== Chaetomium thermophilum CTHT_0066810 – H/ACA ribonucleoprotein complex subunit 2 [G0SGM0] ==

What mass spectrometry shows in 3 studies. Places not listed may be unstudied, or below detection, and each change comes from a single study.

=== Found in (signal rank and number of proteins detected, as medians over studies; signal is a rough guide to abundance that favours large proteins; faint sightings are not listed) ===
- cultured cells — #520 of 5000 (1 study)
- mycelium — #1600 of 3700 (1 study)

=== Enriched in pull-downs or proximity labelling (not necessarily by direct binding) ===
- SND3-TwinStrep/CCDC47-FLAG pull-down vs wild-type control pull-down, both in the ribosome-pellet fraction, in ribosome-pellet fraction of anti-FLAG pull-downs from Chaetomium thermophilum membranes: 3.1-fold (n=4)